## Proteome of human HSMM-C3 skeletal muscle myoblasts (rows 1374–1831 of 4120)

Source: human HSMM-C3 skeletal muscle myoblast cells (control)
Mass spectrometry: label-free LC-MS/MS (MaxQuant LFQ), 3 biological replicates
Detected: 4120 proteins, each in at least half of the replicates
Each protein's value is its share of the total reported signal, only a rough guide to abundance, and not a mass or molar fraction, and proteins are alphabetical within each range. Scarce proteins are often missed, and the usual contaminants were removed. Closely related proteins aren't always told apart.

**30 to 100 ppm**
Gene name	Name
AARS2	Alanine--tRNA ligase, mitochondrial
ABCF1	ATP-binding cassette sub-family F member 1
ABCF2	ATP-binding cassette sub-family F member 2
ABHD10	Palmitoyl-protein thioesterase ABHD10, mitochondrial
ABRACL	Costars family protein ABRACL
ACAA1	3-ketoacyl-CoA thiolase, peroxisomal
ACADSB	Short/branched chain specific acyl-CoA dehydrogenase, mitochondrial
ACAT2	Acetyl-CoA acetyltransferase, cytosolic
ACOT1/ACOT2	Acyl-coenzyme A thioesterase 1
ACOT13	Acyl-coenzyme A thioesterase 13
ACP2	Lysosomal acid phosphatase
ADGRE5	Adhesion G protein-coupled receptor E5
ADIRF	Adipogenesis regulatory factor
ADNP	Activity-dependent neuroprotector homeobox protein
ADRM1	Proteasomal ubiquitin receptor ADRM1
ADSS2	Adenylosuccinate synthetase isozyme 2
AHSA1	Activator of 90 kDa heat shock protein ATPase homolog 1
AIMP1	Aminoacyl tRNA synthase complex-interacting multifunctional protein 1
AIMP2	Aminoacyl tRNA synthase complex-interacting multifunctional protein 2
AK1	Adenylate kinase isoenzyme 1
AKR1C1	Aldo-keto reductase family 1 member C1
AKR7A2	Aflatoxin B1 aldehyde reductase member 2
ALDH1B1	Aldehyde dehydrogenase X, mitochondrial
ALDH6A1	Methylmalonate-semialdehyde/malonate-semialdehyde dehydrogenase [acylating], mitochondrial
ALG1	Chitobiosyldiphosphodolichol beta-mannosyltransferase
ANP32E	Acidic leucine-rich nuclear phosphoprotein 32 family member E
AP1G1	AP-1 complex subunit gamma-1
AP1M1	AP-1 complex subunit mu-1
AP2A2	AP-2 complex subunit alpha-2
AP2S1	AP-2 complex subunit sigma
APOBEC3B	DNA dC->dU-editing enzyme APOBEC-3B
APOBEC3C	DNA dC->dU-editing enzyme APOBEC-3C
APOO	MICOS complex subunit MIC26
APP	Amyloid-beta precursor protein
ARF6	ADP-ribosylation factor 6
ARHGAP1	Rho GTPase-activating protein 1
ARID1A	AT-rich interactive domain-containing protein 1A
ARL8B	ADP-ribosylation factor-like protein 8B
ARPC5	Actin-related protein 2/3 complex subunit 5
ATAD1	Outer mitochondrial transmembrane helix translocase
ATAD2	ATPase family AAA domain-containing protein 2
ATL2	Atlastin-2
ATP5MK	ATP synthase F(0) complex subunit k, mitochondrial
ATP6V0D1	V-type proton ATPase subunit d 1
ATP6V1E1	V-type proton ATPase subunit E 1
BAG2	BAG family molecular chaperone regulator 2
BAX	Apoptosis regulator BAX
BCAP29	B-cell receptor-associated protein 29
BCKDHA	2-oxoisovalerate dehydrogenase subunit alpha, mitochondrial
BTF3	Transcription factor BTF3
C1QBP	Complement component 1 Q subcomponent-binding protein, mitochondrial
CAPZA2	F-actin-capping protein subunit alpha-2
CARS1	Cysteine--tRNA ligase, cytoplasmic
CARS2	Probable cysteine--tRNA ligase, mitochondrial
CASK	Peripheral plasma membrane protein CASK
CAST	Calpastatin
CCDC124	Coiled-coil domain-containing protein 124
CD47	Leukocyte surface antigen CD47
CD82	CD82 antigen
CDC73	Parafibromin
CDCP1	CUB domain-containing protein 1
CDK11B	Cyclin-dependent kinase 11B
CDKN1A	Cyclin-dependent kinase inhibitor 1
CELF1	CUGBP Elav-like family member 1
CERS2	Ceramide synthase 2
CHAMP1	Chromosome alignment-maintaining phosphoprotein 1
CHCHD2/CHCHD2P9	Coiled-coil-helix-coiled-coil-helix domain-containing protein 2
CHD2	Chromodomain-helicase-DNA-binding protein 2
CHTOP	Chromatin target of PRMT1 protein
CLPX	ATP-dependent clpX-like chaperone, mitochondrial
CNDP2	Cytosolic non-specific dipeptidase
CNN2	Calponin-2
CNTNAP1	Contactin-associated protein 1
COA3	Cytochrome c oxidase assembly factor 3 homolog, mitochondrial
COL1A1	Collagen alpha-1(I) chain
COL1A2	Collagen alpha-2(I) chain
COPS5	COP9 signalosome complex subunit 5
COPS6	COP9 signalosome complex subunit 6
CORO1B	Coronin-1B
CORO2B	Coronin-2B
CORO7	Coronin-7
COX20	Cytochrome c oxidase assembly protein COX20, mitochondrial
COX7A2	Cytochrome c oxidase subunit 7A2, mitochondrial
CPD	Carboxypeptidase D
CPSF3	Cleavage and polyadenylation specificity factor subunit 3
CRAT	Carnitine O-acetyltransferase
CRNKL1	Crooked neck-like protein 1
CSDE1	Cold shock domain-containing protein E1
CSTF2T	Cleavage stimulation factor subunit 2 tau variant
CTBP1	C-terminal-binding protein 1
CTNNBL1	Beta-catenin-like protein 1
CTR9	RNA polymerase-associated protein CTR9 homolog
CUL1	Cullin-1
CUL2	Cullin-2
CUL3	Cullin-3
CYB5A	Cytochrome b5
DCBLD2	Discoidin, CUB and LCCL domain-containing protein 2
DDR2	Discoidin domain-containing receptor 2
DDRGK1	DDRGK domain-containing protein 1
DDX41	Probable ATP-dependent RNA helicase DDX41
DDX49	Probable ATP-dependent RNA helicase DDX49
DEGS1	Sphingolipid delta(4)-desaturase DES1
DERL1	Derlin-1
DHRS4	Dehydrogenase/reductase SDR family member 4
DIAPH1	Protein diaphanous homolog 1
DICER1	Endoribonuclease Dicer
DIDO1	Death-inducer obliterator 1
DNAH3	Dynein axonemal heavy chain 3
DNAJA2	DnaJ homolog subfamily A member 2
DNAJA3	DnaJ homolog subfamily A member 3, mitochondrial
DNAJC13	DnaJ homolog subfamily C member 13
DNAJC8	DnaJ homolog subfamily C member 8
DOCK7	Dedicator of cytokinesis protein 7
DPY30	Protein dpy-30 homolog
DPYSL3	Dihydropyrimidinase-related protein 3
DSP	Desmoplakin
DYNLRB1	Dynein light chain roadblock-type 1
EBNA1BP2	Probable rRNA-processing protein EBP2
ECM1	Extracellular matrix protein 1
ECPAS	Proteasome adapter and scaffold protein ECM29
EDF1	Endothelial differentiation-related factor 1
EGFR	Epidermal growth factor receptor
EIF1	Eukaryotic translation initiation factor 1
EIF3G	Eukaryotic translation initiation factor 3 subunit G
EIF3K	Eukaryotic translation initiation factor 3 subunit K
EIF4E	Eukaryotic translation initiation factor 4E
EIF5B	Eukaryotic translation initiation factor 5B
ELAC2	Zinc phosphodiesterase ELAC protein 2
ELMOD2	ELMO domain-containing protein 2
EMC3	ER membrane protein complex subunit 3
EMC7	Endoplasmic reticulum membrane protein complex subunit 7
EMG1	Ribosomal RNA small subunit methyltransferase NEP1
EML4	Echinoderm microtubule-associated protein-like 4
ERGIC3	Endoplasmic reticulum-Golgi intermediate compartment protein 3
EXOSC2	Exosome complex component RRP4
FAHD1	Oxaloacetate tautomerase FAHD1, mitochondrial
FAM114A1	Protein NOXP20
FAM120A	Constitutive coactivator of PPAR-gamma-like protein 1
FAM136A	Protein FAM136A
FAM98B	Protein FAM98B
FAT1	Protocadherin Fat 1
FDPS	Farnesyl pyrophosphate synthase
FECH	Ferrochelatase, mitochondrial
FERMT2	Fermitin family homolog 2
FGFR4	Fibroblast growth factor receptor 4
FIS1	Mitochondrial fission 1 protein
FKBP7	Peptidyl-prolyl cis-trans isomerase FKBP7
FMR1	Fragile X messenger ribonucleoprotein 1
FYCO1	FYVE and coiled-coil domain-containing protein 1
GALNT5	Polypeptide N-acetylgalactosaminyltransferase 5
GALNT7	N-acetylgalactosaminyltransferase 7
GBF1	Golgi-specific brefeldin A-resistance guanine nucleotide exchange factor 1
GDI1	Rab GDP dissociation inhibitor alpha
GET3	ATPase GET3
GGCX	Vitamin K-dependent gamma-carboxylase
GLUL	Glutamine synthetase
GNL3	Guanine nucleotide-binding protein-like 3
GNPAT	Dihydroxyacetone phosphate acyltransferase
GOLGA2	Golgin subfamily A member 2
GPS1	COP9 signalosome complex subunit 1
GRN	Progranulin
GTF3C4	General transcription factor 3C polypeptide 4
GTF3C5	General transcription factor 3C polypeptide 5
H1-1	Histone H1.1
H1-3	Histone H1.3
H2AC21	Histone H2A type 2-B
H6PD	GDH/6PGL endoplasmic bifunctional protein
HACD3	Very-long-chain (3R)-3-hydroxyacyl-CoA dehydratase 3
HARS1	Histidine--tRNA ligase, cytoplasmic
HCCS	Holocytochrome c-type synthase
HDGFL2	Hepatoma-derived growth factor-related protein 2
HEXA	Beta-hexosaminidase subunit alpha
HMGB3	High mobility group protein B3
HNRNPLL	Heterogeneous nuclear ribonucleoprotein L-like
HPRT1	Hypoxanthine-guanine phosphoribosyltransferase
HRAS	GTPase HRas
HSD17B11	Estradiol 17-beta-dehydrogenase 11
HSP90AB4P	Putative heat shock protein HSP 90-beta 4
HSPA13	Heat shock 70 kDa protein 13
HTATSF1	17S U2 SnRNP complex component HTATSF1
HTRA1	Serine protease HTRA1
HTRA2	Serine protease HTRA2, mitochondrial
IDH1	Isocitrate dehydrogenase [NADP] cytoplasmic
IDH3G	Isocitrate dehydrogenase [NAD] subunit gamma, mitochondrial
IGF2BP2	Insulin-like growth factor 2 mRNA-binding protein 2
IGF2BP3	Insulin-like growth factor 2 mRNA-binding protein 3
IK	Protein Red
INF2	Inverted formin-2
IQGAP3	Ras GTPase-activating-like protein IQGAP3
IWS1	Protein IWS1 homolog
KANK2	KN motif and ankyrin repeat domain-containing protein 2
KATNAL2	Katanin p60 ATPase-containing subunit A-like 2
KDELR1	ER lumen protein-retaining receptor 1
KGD4	Alpha-ketoglutarate dehydrogenase component 4
KIF4A	Chromosome-associated kinesin KIF4A
LEMD3	Inner nuclear membrane protein Man1
LGALS3BP	Galectin-3-binding protein
LNPEP	Leucyl-cystinyl aminopeptidase
LSM2	U6 snRNA-associated Sm-like protein LSm2
LSM4	U6 snRNA-associated Sm-like protein LSm4
LSM6	U6 snRNA-associated Sm-like protein LSm6
LTA4H	Leukotriene A-4 hydrolase
LUC7L3	Luc7-like protein 3
MACROD1	ADP-ribose glycohydrolase MACROD1
MAP2K1	Dual specificity mitogen-activated protein kinase kinase 1
MAP4K4	Mitogen-activated protein kinase kinase kinase kinase 4
MBOAT7	Membrane-bound acylglycerophosphatidylinositol O-acyltransferase MBOAT7
MCCC2	Methylcrotonoyl-CoA carboxylase beta chain, mitochondrial
METAP2	Methionine aminopeptidase 2
MICOS10	MICOS complex subunit MIC10
MICOS13	MICOS complex subunit MIC13
MICU1	Calcium uptake protein 1, mitochondrial
MIX23	Protein MIX23
MPC2	Mitochondrial pyruvate carrier 2
MRPL11	Large ribosomal subunit protein uL11m
MRPL13	Large ribosomal subunit protein uL13m
MRPL16	Large ribosomal subunit protein uL16m
MRPL19	Large ribosomal subunit protein bL19m
MRPL4	Large ribosomal subunit protein uL4m
MRPL46	Large ribosomal subunit protein mL46
MRPL47	Large ribosomal subunit protein uL29m
MRPL49	Large ribosomal subunit protein mL49
MRPL53	Large ribosomal subunit protein mL53
MRPL9	Large ribosomal subunit protein bL9m
MRPS2	Small ribosomal subunit protein uS2m
MRPS23	Small ribosomal subunit protein mS23
MRPS25	Small ribosomal subunit protein mS25
MRPS26	Small ribosomal subunit protein mS26
MRPS28	Small ribosomal subunit protein bS1m
MRPS31	Small ribosomal subunit protein mS31
MRPS34	Small ribosomal subunit protein mS34
MRPS5	Small ribosomal subunit protein uS5m
MRPS9	Small ribosomal subunit protein uS9m
MRTO4	mRNA turnover protein 4 homolog
MTCH1	Mitochondrial carrier homolog 1
MTX1	Metaxin-1
MYH14	Myosin-14
NBAS	NBAS subunit of NRZ tethering complex
NCAM1	Neural cell adhesion molecule 1
NCAPG	Condensin complex subunit 3
NCBP2	Nuclear cap-binding protein subunit 2
NDRG2	Protein NDRG2
NDUFA10	NADH dehydrogenase [ubiquinone] 1 alpha subcomplex subunit 10, mitochondrial
NDUFA4	Cytochrome c oxidase subunit NDUFA4
NDUFA5	NADH dehydrogenase [ubiquinone] 1 alpha subcomplex subunit 5
NDUFA6	NADH dehydrogenase [ubiquinone] 1 alpha subcomplex subunit 6
NDUFAF2	NADH dehydrogenase [ubiquinone] 1 alpha subcomplex assembly factor 2
NDUFB5	NADH dehydrogenase [ubiquinone] 1 beta subcomplex subunit 5, mitochondrial
NDUFB9	NADH dehydrogenase [ubiquinone] 1 beta subcomplex subunit 9
NDUFS8	NADH dehydrogenase [ubiquinone] iron-sulfur protein 8, mitochondrial
NDUFV1	NADH dehydrogenase [ubiquinone] flavoprotein 1, mitochondrial
NEDD4	E3 ubiquitin-protein ligase NEDD4
NFS1	Cysteine desulfurase
NLN	Neurolysin, mitochondrial
NMT1	Glycylpeptide N-tetradecanoyltransferase 1
NOC2L	Nucleolar complex protein 2 homolog
NOL6	Nucleolar protein 6
NOLC1	Nucleolar and coiled-body phosphoprotein 1
NPC1	NPC intracellular cholesterol transporter 1
NPLOC4	Nuclear protein localization protein 4 homolog
NSUN2	RNA cytosine C(5)-methyltransferase NSUN2
NUP188	Nucleoporin NUP188
NUP35	Nucleoporin NUP35
NUP43	Nucleoporin Nup43
NUP58	Nucleoporin p58/p45
NUP62	Nuclear pore glycoprotein p62
OGT	UDP-N-acetylglucosamine--peptide N-acetylglucosaminyltransferase 110 kDa subunit
OSBPL3	Oxysterol-binding protein-related protein 3
OTUB1	Ubiquitin thioesterase OTUB1
OXA1L	Mitochondrial inner membrane protein OXA1L
P3H3	Prolyl 3-hydroxylase 3
PACSIN2	Protein kinase C and casein kinase substrate in neurons protein 2
PAF1	RNA polymerase II-associated factor 1 homolog
PAK2	Serine/threonine-protein kinase PAK 2
PARVA	Alpha-parvin
PCM1	Pericentriolar material 1 protein
PCMT1	Protein-L-isoaspartate(D-aspartate) O-methyltransferase
PDAP1	28 kDa heat- and acid-stable phosphoprotein
PDCD11	Protein RRP5 homolog
PDCD5	Programmed cell death protein 5
PDLIM4	PDZ and LIM domain protein 4
PEF1	Peflin
PEX11B	Peroxisomal membrane protein 11B
PFDN6	Prefoldin subunit 6
PFKL	ATP-dependent 6-phosphofructokinase, liver type
PFN2	Profilin-2
PHF3	PHD finger protein 3
PHIP	PH-interacting protein
PIGK	GPI-anchor transamidase
PIN4	Peptidyl-prolyl cis-trans isomerase NIMA-interacting 4
PITPNB	Phosphatidylinositol transfer protein beta isoform
PLD3	5'-3' exonuclease PLD3
PLGRKT	Plasminogen receptor (KT)
PLP2	Proteolipid protein 2
PLRG1	Pleiotropic regulator 1
PODXL	Podocalyxin
POGZ	Pogo transposable element with ZNF domain
PPA1	Inorganic pyrophosphatase
PPA2	Inorganic pyrophosphatase 2, mitochondrial
PPIG	Peptidyl-prolyl cis-trans isomerase G
PPIH	Peptidyl-prolyl cis-trans isomerase H
PPIL1	Peptidyl-prolyl cis-trans isomerase-like 1
PPP2R2A	Serine/threonine-protein phosphatase 2A 55 kDa regulatory subunit B alpha isoform
PPP3CA	Protein phosphatase 3 catalytic subunit alpha
PPT1	Palmitoyl-protein thioesterase 1
PRKAR2A	cAMP-dependent protein kinase type II-alpha regulatory subunit
PRMT5	Protein arginine N-methyltransferase 5
PRR14L	Protein PRR14L
PRRC1	Protein PRRC1
PSMB8	Proteasome subunit beta type-8
PSMD14	26S proteasome non-ATPase regulatory subunit 14
PSMD5	26S proteasome non-ATPase regulatory subunit 5
PSMD9	26S proteasome non-ATPase regulatory subunit 9
PTDSS1	Phosphatidylserine synthase 1
PTGES2	Prostaglandin E synthase 2
PTGR1	Prostaglandin reductase 1
PTK7	Inactive tyrosine-protein kinase 7
PWP2	Periodic tryptophan protein 2 homolog
QSOX2	Sulfhydryl oxidase 2
RAB32	Ras-related protein Rab-32
RAB5B	Ras-related protein Rab-5B
RAB8B	Ras-related protein Rab-8B
RAD50	DNA repair protein RAD50
RAI14	Ankycorbin
RALB	Ras-related protein Ral-B
RASA1	Ras GTPase-activating protein 1
RBFOX2	RNA binding protein fox-1 homolog 2
RBM10	RNA-binding protein 10
RBM12	RNA-binding protein 12
RBM12B	RNA-binding protein 12B
RBM15	RNA-binding protein 15
RBM17	Splicing factor 45
RBM22	Pre-mRNA-splicing factor RBM22
RBM26	RNA-binding protein 26
RBM28	RNA-binding protein 28
RER1	Protein RER1
RFC2	Replication factor C subunit 2
RFC3	Replication factor C subunit 3
RHEB	GTP-binding protein Rheb
RHOT2	Mitochondrial Rho GTPase 2
RING1	E3 ubiquitin-protein ligase RING1
RNF2	E3 ubiquitin-protein ligase RING2
RO60	RNA-binding protein RO60
RPF2	Ribosome production factor 2 homolog
RPL29	Large ribosomal subunit protein eL29
RPL36A	Large ribosomal subunit protein eL42
RPL7L1	Ribosomal protein uL30-like
RPS4Y1	Small ribosomal subunit protein eS4, Y isoform 1
RRM1	Ribonucleoside-diphosphate reductase large subunit
RRM2	Ribonucleoside-diphosphate reductase subunit M2
RRP1	Ribosomal RNA processing protein 1 homolog A
RTN2	Reticulon-2
SARS2	Serine--tRNA ligase, mitochondrial
SBDS	Ribosome maturation protein SBDS
SDF2	Stromal cell-derived factor 2
SDF2L1	Stromal cell-derived factor 2-like protein 1
SEC61B	Protein transport protein Sec61 subunit beta
SEC62	Translocation protein SEC62
SEL1L	Protein sel-1 homolog 1
SF3B4	Splicing factor 3B subunit 4
SGPL1	Sphingosine-1-phosphate lyase 1
SGTA	Small glutamine-rich tetratricopeptide repeat-containing protein alpha
SKIC8	Superkiller complex protein 8
SLC12A4	Solute carrier family 12 member 4
SLC1A5	Neutral amino acid transporter B(0)
SLC25A22	Mitochondrial glutamate carrier 1
SLC7A1	High affinity cationic amino acid transporter 1
SLC7A5	Large neutral amino acids transporter small subunit 1
SMARCB1	SWI/SNF-related matrix-associated actin-dependent regulator of chromatin subfamily B member 1
SMARCD3	SWI/SNF-related matrix-associated actin-dependent regulator of chromatin subfamily D member 3
SMPD4	Sphingomyelin phosphodiesterase 4
SNRPF	Small nuclear ribonucleoprotein F
SNX6	Sorting nexin-6
SOAT1	Sterol O-acyltransferase 1
SOD2	Superoxide dismutase [Mn], mitochondrial
SP100	Nuclear autoantigen Sp-100
SPATS2L	SPATS2-like protein
SPG7	Mitochondrial inner membrane m-AAA protease component paraplegin
SRCAP	Helicase SRCAP
SRP54	Signal recognition particle subunit SRP54
SRP68	Signal recognition particle subunit SRP68
SRP72	Signal recognition particle subunit SRP72
SRSF11	Serine/arginine-rich splicing factor 11
SRSF5	Serine/arginine-rich splicing factor 5
STING1	Stimulator of interferon genes protein
STMN2	Stathmin-2
STRBP	Spermatid perinuclear RNA-binding protein
STX12	Syntaxin-12
STXBP3	Syntaxin-binding protein 3
SUMO1	Small ubiquitin-related modifier 1
SUMO2	Small ubiquitin-related modifier 2
SUPT5H	Transcription elongation factor SPT5
SUPT6H	Transcription elongation factor SPT6
SYNE3	Nesprin-3
SYPL1	Synaptophysin-like protein 1
TAPBP	Tapasin
TASOR	Protein TASOR
TASOR2	Protein TASOR 2
TBCB	Tubulin-folding cofactor B
TBL1XR1	F-box-like/WD repeat-containing protein TBL1XR1
TBL3	Transducin beta-like protein 3
TCEA1	Transcription elongation factor A protein 1
TEX10	Testis-expressed protein 10
THOC1	THO complex subunit 1
THOC6	THO complex subunit 6
THY1	Thy-1 membrane glycoprotein
TIA1	Cytotoxic granule associated RNA binding protein TIA1
TIMM13	Mitochondrial import inner membrane translocase subunit Tim13
TIMM8A	Mitochondrial import inner membrane translocase subunit Tim8 A
TIMM9	Mitochondrial import inner membrane translocase subunit Tim9
TJP1	Tight junction protein 1
TM9SF1	Transmembrane 9 superfamily member 1
TMCO1	Calcium load-activated calcium channel
TMEM11	Transmembrane protein 11, mitochondrial
TMEM63A	Mechanosensitive cation channel TMEM63A
TMT1B	Thiol S-methyltransferase TMT1B
TMX2	Thioredoxin-related transmembrane protein 2
TOMM5	Mitochondrial import receptor subunit TOM5 homolog
TOR1AIP2	Torsin-1A-interacting protein 2
TPD52L2	Tumor protein D54
TPP2	Tripeptidyl-peptidase 2
TPX2	Targeting protein for Xklp2
TRAM1	Translocating chain-associated membrane protein 1
TRRAP	Transformation/transcription domain-associated protein
TSN	Translin
TSPO	Translocator protein
TSPYL5	Testis-specific Y-encoded-like protein 5
TUBA1C	Tubulin alpha-1C chain
TUBA4A	Tubulin alpha-4A chain
TUBB2B	Tubulin beta-2B chain
TUBG1/TUBG2	Tubulin gamma-1 chain
TWF1	Twinfilin-1
TXLNA	Alpha-taxilin
TXNRD1	Thioredoxin reductase 1, cytoplasmic
UAP1	UDP-N-acetylhexosamine pyrophosphorylase
UBA52	Ubiquitin-ribosomal protein eL40 fusion protein
UBAP2L	Ubiquitin-associated protein 2-like
UBE2V1	Ubiquitin-conjugating enzyme E2 variant 1
UBXN8	UBX domain-containing protein 8
UCHL5	Ubiquitin carboxyl-terminal hydrolase isozyme L5
UHRF2	E3 ubiquitin-protein ligase UHRF2
VAMP3	Vesicle-associated membrane protein 3
VAMP5	Vesicle-associated membrane protein 5
VEZF1	Vascular endothelial zinc finger 1
WBP11	WW domain-binding protein 11
WDR12	Ribosome biogenesis protein WDR12
WDR18	WD repeat-containing protein 18
WDR3	WD repeat-containing protein 3
WDR36	WD repeat-containing protein 36
WTAP	Pre-mRNA-splicing regulator WTAP
XPOT	Exportin-T
YME1L1	ATP-dependent zinc metalloprotease YME1L1
YY1	Transcriptional repressor protein YY1
ZC3H14	Zinc finger CCCH domain-containing protein 14
ZC3H18	Zinc finger CCCH domain-containing protein 18
ZMAT2	Zinc finger matrin-type protein 2
ZNF638	Zinc finger protein 638
ZW10	Centromere/kinetochore protein zw10 homolog